tat-5 Probable phospholipid-transporting ATPase tat-5, Caenorhabditis elegans

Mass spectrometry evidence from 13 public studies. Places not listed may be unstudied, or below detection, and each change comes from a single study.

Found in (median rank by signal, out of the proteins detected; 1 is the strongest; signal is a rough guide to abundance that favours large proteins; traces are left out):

• young adult; no. 2100 of 5200 (2 studies, 1400 to 2700)
• L4 larva; no. 2900 of 6000 (1 study)
• whole animal; no. 2900 of 5500 (2 studies, 2800 to 3000)
• whole organism; no. 2600 of 4200 (2 studies, 1600 to 3500)
• whole body; no. 3100 of 5200 (5 studies, 2500 to 3300)

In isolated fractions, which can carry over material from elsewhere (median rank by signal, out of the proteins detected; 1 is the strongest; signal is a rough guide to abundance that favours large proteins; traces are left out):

• L4 larva, mitochondria; no. 1700 of 5900 (1 study)

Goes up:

• day 6 vs day 0, wild type, in insoluble protein aggregates from Caenorhabditis elegans: 1.8x (n=3)

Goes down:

• added Sip1 vs no added chaperone, in insoluble fraction of lysate from non-synchronized hsp-17 deletion Caenorhabditis elegans heated at 37 °C: 3.2x (n=4)
• day 5 vs day 1 of adulthood, wild type, in whole adult C. elegans worms: 3.4x (n=4)